== PE 18:1_20:0 ==

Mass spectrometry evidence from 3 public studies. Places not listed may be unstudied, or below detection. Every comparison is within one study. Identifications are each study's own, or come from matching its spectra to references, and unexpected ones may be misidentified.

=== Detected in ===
• tongue (Homo sapiens) [1 study]
• aortic valve (Homo sapiens) [1 study]
• Hep3B cells (Homo sapiens) [1 study]